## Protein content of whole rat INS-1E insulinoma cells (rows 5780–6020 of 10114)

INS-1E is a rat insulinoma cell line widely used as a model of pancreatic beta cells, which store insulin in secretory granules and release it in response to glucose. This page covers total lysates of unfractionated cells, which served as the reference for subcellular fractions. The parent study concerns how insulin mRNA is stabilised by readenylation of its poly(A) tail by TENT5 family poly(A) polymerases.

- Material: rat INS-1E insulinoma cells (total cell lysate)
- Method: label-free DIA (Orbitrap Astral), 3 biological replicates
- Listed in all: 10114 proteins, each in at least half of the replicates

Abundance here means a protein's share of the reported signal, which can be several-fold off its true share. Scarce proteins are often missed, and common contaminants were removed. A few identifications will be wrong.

| Rank | Gene | Description | Share (ppm) |
| --- | --- | --- | --- |
| 5780 | Acap3 | Arf-GAP with coiled-coil, ANK repeat and PH domain-containing protein | 9.6 |
| 5781 | Pias2 | Protein inhibitor of activated STAT, 2 | 9.6 |
| 5782 | Pcdh1 | Protocadherin 1 | 9.6 |
| 5783 | Ghr | Growth hormone receptor | 9.6 |
| 5784 | Il1r1 | Interleukin-1 receptor type 1 | 9.6 |
| 5785 | Ift27 | Intraflagellar transport 27 | 9.6 |
| 5786 | Mtif3 | Translation initiation factor IF-3, mitochondrial | 9.6 |
| 5787 | Hmga1 | High mobility group protein HMG-I/HMG-Y | 9.6 |
| 5788 | Prkaa2 | 5'-AMP-activated protein kinase catalytic subunit alpha-2 | 9.6 |
| 5789 | Itpkc | Inositol-trisphosphate 3-kinase C | 9.6 |
| 5790 | Rab36 | RAB36, member RAS oncogene family | 9.6 |
| 5791 | Msto1 | Protein misato homolog 1 | 9.6 |
| 5792 | Ercc5 | ERCC excision repair 5, endonuclease | 9.6 |
| 5793 | Asxl2 | ASXL transcriptional regulator 2 | 9.6 |
| 5794 | Atg13 | Autophagy-related protein 13 | 9.6 |
| 5795 | Reep4 | Receptor expression-enhancing protein 4 | 9.6 |
| 5796 | Usp3 | Ubiquitin carboxyl-terminal hydrolase | 9.5 |
| 5797 | Slc2a6 | Solute carrier family 2 member 6 | 9.5 |
| 5798 | Cant1 | Soluble calcium-activated nucleotidase 1 | 9.5 |
| 5799 | Micu3 | Calcium uptake protein 3, mitochondrial | 9.5 |
| 5800 | Trps1 | Transcriptional repressor GATA binding 1 | 9.5 |
| 5801 | Trex1 | exodeoxyribonuclease III | 9.5 |
| 5802 | Gtf2e1 | General transcription factor IIE subunit 1 | 9.5 |
| 5803 | Rttn | Rotatin | 9.5 |
| 5804 | Tm7sf3 | Transmembrane 7 superfamily member 3 | 9.5 |
| 5805 | Zbtb33 | Transcriptional regulator Kaiso | 9.5 |
| 5806 | Col16a1 | Collagen alpha-1(XVI) chain | 9.5 |
| 5807 | Nek1 | non-specific serine/threonine protein kinase | 9.5 |
| 5808 | Abcb4 | Phosphatidylcholine translocator ABCB4 | 9.5 |
| 5809 | Gda | Guanine deaminase | 9.5 |
| 5810 | Camkk2 | Calcium/calmodulin-dependent protein kinase kinase 2 | 9.5 |
| 5811 | Nbr1 | NBR1, autophagy cargo receptor | 9.5 |
| 5812 | Nip7 | 60S ribosome subunit biogenesis protein NIP7 homolog | 9.5 |
| 5813 | Hexim1 | Protein HEXIM1 | 9.5 |
| 5814 | Exog | Exo/endonuclease G | 9.5 |
| 5815 | Asf1a | Anti-silencing function 1A histone chaperone | 9.5 |
| 5816 | Txlng | Taxilin gamma | 9.5 |
| 5817 | Wdr41 | WD repeat-containing protein 41 | 9.5 |
| 5818 | Dohh | Deoxyhypusine hydroxylase | 9.5 |
| 5819 | Mlf2 | Myeloid leukemia factor 2 | 9.5 |
| 5820 | Snx24 | Sorting nexin-24 | 9.4 |
| 5821 | Dmxl2 | Dmx-like 2 | 9.4 |
| 5822 | Ptpdc1 | Protein tyrosine phosphatase domain containing 1 | 9.4 |
| 5823 | Alkbh3 | Alpha-ketoglutarate-dependent dioxygenase alkB homolog 3 | 9.4 |
| 5824 | Chtf18 | Chromosome transmission fidelity factor 18 | 9.4 |
| 5825 | Stard3nl | STARD3 N-terminal like | 9.4 |
| 5826 | Tbpl1 | TATA box-binding protein-like 1 | 9.4 |
| 5827 | Spout1 | 28S rRNA (uridine-N(3))-methyltransferase | 9.4 |
| 5828 | Aagab | Alpha- and gamma-adaptin-binding protein p34 | 9.4 |
| 5829 | Frk | Tyrosine-protein kinase FRK | 9.4 |
| 5830 | Qtrt1 | Queuine tRNA-ribosyltransferase catalytic subunit 1 | 9.4 |
| 5831 | Nfx1 | Transcriptional repressor NF-X1 | 9.4 |
| 5832 | Pakap | Paralemmin A kinase anchor protein | 9.4 |
| 5833 | Trim26 | Tripartite motif-containing 26 | 9.4 |
| 5834 | Afg3l1 | AFG3 (ATPase family gene 3)-like 1 | 9.4 |
| 5835 | Srd5a3 | Polyprenal reductase | 9.4 |
| 5836 | Ttc1 | Tetratricopeptide repeat protein 1 | 9.4 |
| 5837 | Dnttip1 | Deoxynucleotidyltransferase terminal-interacting protein 1 | 9.4 |
| 5838 | Amfr | E3 ubiquitin-protein ligase AMFR | 9.4 |
| 5839 | Mien1 | Migration and invasion enhancer 1 | 9.4 |
| 5840 | Commd6 | COMM domain-containing protein 6 | 9.4 |
| 5841 | Tacc1 | Transforming, acidic coiled-coil containing protein 1 | 9.4 |
| 5842 | Rpf2 | Ribosome production factor 2 homolog | 9.3 |
| 5843 | Sirt7 | NAD-dependent protein deacetylase sirtuin-7 | 9.3 |
| 5844 | Zfp592 | Zinc finger protein 592 | 9.3 |
| 5845 | Zc2hc1a | Zinc finger C2HC domain-containing protein 1A | 9.3 |
| 5846 | Cnot8 | poly(A)-specific ribonuclease | 9.3 |
| 5847 | Cblb | E3 ubiquitin-protein ligase CBL | 9.3 |
| 5848 | Atpsckmt | ATP synthase subunit C lysine N-methyltransferase | 9.3 |
| 5849 | Mllt3 | MLLT3, super elongation complex subunit | 9.3 |
| 5850 | Uba7 | Ubiquitin-like modifier activating enzyme 7 | 9.3 |
| 5851 | Hmox1 | Heme oxygenase 1 | 9.3 |
| 5852 | Strada | STE20-related kinase adapter protein alpha | 9.3 |
| 5853 | Nvl | Nuclear VCP-like | 9.3 |
| 5854 | Msn | Moesin | 9.3 |
| 5855 | Rbm28 | RNA binding motif protein 28 | 9.3 |
| 5856 | Abcg1 | ATP binding cassette subfamily G member 1 | 9.3 |
| 5857 | Mfsd8 | Major facilitator superfamily domain containing 8 | 9.3 |
| 5858 | Dtx2 | E3 ubiquitin-protein ligase | 9.3 |
| 5859 | Lratd2 | LRAT domain containing 2 | 9.3 |
| 5860 | Bclaf3 | BCLAF1 and THRAP3 family member 3 | 9.3 |
| 5861 | Dpp8 | dipeptidyl-peptidase IV | 9.3 |
| 5862 | Slc7a6os | Solute carrier family 7, member 6 opposite strand | 9.3 |
| 5863 | Brwd3 | Bromodomain and WD repeat domain containing 3 | 9.2 |
| 5864 | Zmym2 | Zinc finger MYM-type containing 2 | 9.2 |
| 5865 | Sco2 | Thymidine phosphorylase | 9.2 |
| 5866 | Slf2 | SMC5-SMC6 complex localization factor 2 | 9.2 |
| 5867 | Tmem86b | Lysoplasmalogenase TMEM86B | 9.2 |
| 5868 | Ints6l | Integrator complex subunit 6 like | 9.2 |
| 5869 | Bahd1 | Bromo adjacent homology domain containing 1 | 9.2 |
| 5870 | Prmt9 | Protein arginine methyltransferase 9 | 9.1 |
| 5871 | Lipa | Lysosomal acid lipase/cholesteryl ester hydrolase | 9.1 |
| 5872 | Ubac1 | Ubiquitin-associated domain-containing protein 1 | 9.1 |
| 5873 | Rsf1 | Remodeling and spacing factor 1 | 9.1 |
| 5874 | Ccdc50 | Coiled-coil domain containing 50 | 9.1 |
| 5875 | Npnt | Nephronectin | 9.1 |
| 5876 | Slc35b4 | Solute carrier family 35 member B4 | 9.1 |
| 5877 | Slc7a4 | Solute carrier family 7, member 4 | 9.1 |
| 5878 | Lgalsl | Galectin | 9.1 |
| 5879 | Hmgn2 | Non-histone chromosomal protein HMG-17 | 9.1 |
| 5880 | Gabra4 | Gamma-aminobutyric acid receptor subunit alpha-4 | 9.1 |
| 5881 | Hmgxb4 | HMG-box containing 4 | 9.1 |
| 5882 | Zfp455 | Zinc finger protein 455 | 9.1 |
| 5883 | Klhl12 | Kelch-like family member 12 | 9.1 |
| 5884 | Dusp11 | RNA/RNP complex-1-interacting phosphatase | 9.1 |
| 5885 | Edem2 | alpha-1,2-Mannosidase | 9.1 |
| 5886 | Tor3a | Torsin-3A | 9.1 |
| 5887 | Mea1 | Male-enhanced antigen 1 | 9.1 |
| 5888 | Smug1 | Single-strand selective monofunctional uracil-DNA glycosylase | 9.1 |
| 5889 | Sipa1l1 | Signal-induced proliferation-associated 1 like 1 | 9.1 |
| 5890 | Bsdc1 | BSD domain containing 1 | 9.1 |
| 5891 | Nkrf | NF-kappa-B-repressing factor | 9.1 |
| 5892 | Dtnbp1 | Dysbindin | 9.1 |
| 5893 | Riox1 | Ribosomal oxygenase 1 | 9 |
| 5894 | Gpm6b | Glycoprotein m6b | 9 |
| 5895 | Pank1 | pantothenate kinase | 9 |
| 5896 | Utp18 | U3 small nucleolar RNA-associated protein 18 homolog | 9 |
| 5897 | Smg1 | Serine/threonine-protein kinase SMG1 | 9 |
| 5898 | Fgd6 | FYVE, RhoGEF and PH domain containing 6 | 9 |
| 5899 | Ctdnep1 | CTD nuclear envelope phosphatase 1 | 9 |
| 5900 | Plekho1 | Pleckstrin homology domain-containing family O member 1 | 9 |
| 5901 | Dcaf17 | DDB1 and CUL4 associated factor 17 | 9 |
| 5902 | Dapk3 | Death-associated protein kinase 3 | 9 |
| 5903 | Dhcr24 | Delta(24)-sterol reductase | 9 |
| 5904 | Fpgs | tetrahydrofolate synthase | 9 |
| 5905 | Ctnnal1 | Alpha-catulin | 9 |
| 5906 | Ttc9 | Tetratricopeptide repeat domain 9 | 9 |
| 5907 | Ube2q2l | Ubiquitin-conjugating enzyme E2Q family member 2-like | 9 |
| 5908 | Commd10 | COMM domain containing 10 | 9 |
| 5909 | Kdm5a | [histone H3]-trimethyl-L-lysine(4) demethylase | 9 |
| 5910 | Casp6 | Caspase-6 | 9 |
| 5911 | Tcaf1 | TRPM8 channel-associated factor 1 | 9 |
| 5912 | Fchsd1 | F-BAR and double SH3 domains protein 1 | 9 |
| 5913 | Wdr59 | WD repeat domain 59 | 9 |
| 5914 | Tmcc1 | Transmembrane and coiled-coil domain family 1 | 9 |
| 5915 | Zfp654 | Zinc finger protein 654 | 8.9 |
| 5916 | Ttc19 | Tetratricopeptide repeat protein 19, mitochondrial | 8.9 |
| 5917 | Ppp2r2c | Serine/threonine-protein phosphatase 2A 55 kDa regulatory subunit B gamma isoform | 8.9 |
| 5918 | Ppox | Amine oxidase | 8.9 |
| 5919 | Slc25a33 | Solute carrier family 25 member 33 | 8.9 |
| 5920 | Xkr7 | XK-related protein 7 | 8.9 |
| 5921 | Ess2 | Ess-2 splicing factor homolog | 8.9 |
| 5922 | Tpbgl | Trophoblast glycoprotein-like | 8.9 |
| 5923 | Nup42 | Nucleoporin NUP42 | 8.9 |
| 5924 | Tap2 | Antigen peptide transporter 2 | 8.9 |
| 5925 | Terf2ip | Telomeric repeat-binding factor 2-interacting protein 1 | 8.9 |
| 5926 | Dynlt2b | Dynein light chain Tctex-type 2B | 8.9 |
| 5927 | Psd | Pleckstrin and Sec7 domain containing | 8.9 |
| 5928 | Dtymk | dTMP kinase | 8.9 |
| 5929 | Kat14 | Cysteine-rich protein 2-binding protein | 8.9 |
| 5930 | Actr8 | Actin related protein 8 | 8.9 |
| 5931 | Retreg3 | Fam134c protein | 8.9 |
| 5932 | Hpca | Neuron-specific calcium-binding protein hippocalcin | 8.8 |
| 5933 | Bap1 | Ubiquitin carboxyl-terminal hydrolase BAP1 | 8.8 |
| 5934 | Etv6 | ETS variant transcription factor 6 | 8.8 |
| 5935 | Pan2 | PAN2-PAN3 deadenylation complex catalytic subunit Pan2 | 8.8 |
| 5936 | Zfyve19 | Zinc finger FYVE-type containing 19 | 8.8 |
| 5937 | Stx18 | Syntaxin-18 | 8.8 |
| 5938 | Znf652 | Zinc finger protein 652 | 8.8 |
| 5939 | Nxt1 | NTF2-related export protein | 8.8 |
| 5940 | Kcnq2 | Potassium voltage-gated channel subfamily Q member 2 | 8.8 |
| 5941 | Shank3 | SH3 and multiple ankyrin repeat domains protein 3 | 8.8 |
| 5942 | Kiaa1671 | KIAA1671 homolog | 8.8 |
| 5943 | Dgkz | Diacylglycerol kinase | 8.8 |
| 5944 | Cep97 | Centrosomal protein of 97 kDa | 8.8 |
| 5945 | Klhdc8a | Kelch domain containing 8A | 8.8 |
| 5946 | Rogdi | Protein rogdi homolog | 8.8 |
| 5947 | Bcat2 | Branched-chain-amino-acid aminotransferase, mitochondrial | 8.8 |
| 5948 | Zfp644 | Zinc finger protein 644 | 8.8 |
| 5949 | Kctd5 | BTB/POZ domain-containing protein KCTD5 | 8.8 |
| 5950 | Hirip3 | HIRA interacting protein 3 | 8.8 |
| 5951 | Polr3b | DNA-directed RNA polymerase subunit beta | 8.7 |
| 5952 | Gtpbp6 | Putative GTP-binding protein 6 | 8.7 |
| 5953 | St7l | Small ribosomal subunit protein eS6 | 8.7 |
| 5954 | Saal1 | Serum amyloid A-like 1 | 8.7 |
| 5955 | Unc80 | Unc-80 homolog, NALCN channel complex subunit | 8.7 |
| 5956 | Reep1 | Receptor expression-enhancing protein | 8.7 |
| 5957 | Rad17 | Cell cycle checkpoint protein RAD17 | 8.7 |
| 5958 | Traf7 | TNF receptor associated factor 7 | 8.7 |
| 5959 | Cnot4 | CCR4-NOT transcription complex, subunit 4 | 8.7 |
| 5960 | Ckap2 | Cytoskeleton associated protein 2 | 8.7 |
| 5961 | Trub1 | Pseudouridylate synthase TRUB1 | 8.7 |
| 5962 | Agtpbp1 | Cytosolic carboxypeptidase 1 | 8.7 |
| 5963 | Chmp7 | Charged multivesicular body protein 7 | 8.7 |
| 5964 | Tha1 | Threonine aldolase 1 | 8.7 |
| 5965 | Casp9 | Caspase-9 | 8.7 |
| 5966 | Rnaseh2b | Ribonuclease H2 subunit B | 8.7 |
| 5967 | Runx1 | Runt-related transcription factor 1 | 8.7 |
| 5968 | Ttc33 | Tetratricopeptide repeat domain 33 | 8.7 |
| 5969 | Trappc14 | Trafficking protein particle complex subunit 14 | 8.7 |
| 5970 | Chd9 | Chromodomain helicase DNA binding protein 9 | 8.7 |
| 5971 | Tk2 | Thymidine kinase 2, mitochondrial | 8.7 |
| 5972 | Nsmaf | Neutral sphingomyelinase activation associated factor | 8.6 |
| 5973 | Scyl3 | SCY1 like pseudokinase 3 | 8.6 |
| 5974 | Atxn7 | Ataxin 7 | 8.6 |
| 5975 | Galnt10 | Polypeptide N-acetylgalactosaminyltransferase 10 | 8.6 |
| 5976 | Ybey | Endoribonuclease YbeY | 8.6 |
| 5977 | Apba3 | Amyloid-beta A4 precursor protein-binding family A member 3 | 8.6 |
| 5978 | C9h2orf69 | Similar to human chromosome 2 open reading frame 69 | 8.6 |
| 5979 | Helb | DNA helicase B | 8.6 |
| 5980 | Pnisr | PNN interacting serine and arginine rich protein | 8.6 |
| 5981 | Rbl1 | Retinoblastoma-like protein 1 | 8.6 |
| 5982 | Afg2a | AFG2 AAA ATPase homolog A | 8.6 |
| 5983 | ENSRNOG00000071147 | Potassium channel tetramerization domain containing 21 | 8.6 |
| 5984 | Tmem41b | Transmembrane protein 41B | 8.6 |
| 5985 | Fpgt | Fucose-1-phosphate guanylyltransferase | 8.6 |
| 5986 | Dennd1a | DENN domain containing 1A | 8.6 |
| 5987 | Slc25a26 | Mitochondrial S-adenosylmethionine carrier protein | 8.6 |
| 5988 | Sgpp1 | Sphingosine-1-phosphate phosphatase 1 | 8.6 |
| 5989 | Mthfr | Methylenetetrahydrofolate reductase | 8.5 |
| 5990 | C1h15orf40 | Similar to human chromosome 15 open reading frame 40, pseudogene 2 | 8.5 |
| 5991 | Noa1 | Nitric oxide associated 1 | 8.5 |
| 5992 | Slc37a3 | Sugar phosphate exchanger 3 | 8.5 |
| 5993 | Ubr3 | E3 ubiquitin-protein ligase | 8.5 |
| 5994 | Itm2b | Integral membrane protein 2B | 8.5 |
| 5995 | Mphosph6 | M phase phosphoprotein 6 | 8.5 |
| 5996 | Pknox1 | PBX/knotted 1 homeobox 1 | 8.5 |
| 5997 | Rnf31 | RBR-type E3 ubiquitin transferase | 8.5 |
| 5998 | Mindy3 | Ubiquitin carboxyl-terminal hydrolase MINDY | 8.5 |
| 5999 | Phlpp1 | PH domain leucine-rich repeat protein phosphatase 1 | 8.5 |
| 6000 | Brf1 | B-related factor 1 | 8.5 |
| 6001 | Tbl3 | Transducin beta-like protein 3 | 8.5 |
| 6002 | Ncoa2 | Nuclear receptor coactivator | 8.5 |
| 6003 | Rere | Arginine-glutamic acid dipeptide repeats protein | 8.5 |
| 6004 | Zfp280c | Zinc finger protein 280C | 8.5 |
| 6005 | Afap1 | Actin filament-associated protein 1 | 8.5 |
| 6006 | Sumf2 | Inactive C-alpha-formylglycine-generating enzyme 2 | 8.5 |
| 6007 | Ift25 | Intraflagellar transport protein 25 homolog | 8.5 |
| 6008 | Stam2 | Signal transducing adapter molecule 2 | 8.5 |
| 6009 | Fut8 | Alpha-(1,6)-fucosyltransferase | 8.4 |
| 6010 | Tbp | TATA box binding protein | 8.4 |
| 6011 | Pde4c | Phosphodiesterase | 8.4 |
| 6012 | Mettl5 | Methyltransferase-like protein 5 | 8.4 |
| 6013 | Appbp2 | Amyloid protein-binding protein 2 | 8.4 |
| 6014 | Tmem106b | Transmembrane protein 106B | 8.4 |
| 6015 | Terf1 | Telomeric repeat-binding factor | 8.4 |
| 6016 | Pxk | PX domain-containing protein kinase-like protein | 8.4 |
| 6017 | Hyi | Putative hydroxypyruvate isomerase | 8.4 |
| 6018 | Zfp94 | Zinc finger protein 94 | 8.4 |
| 6019 | Trit1 | tRNA dimethylallyltransferase | 8.4 |
| 6020 | Tmem161a | Transmembrane protein 161A | 8.4 |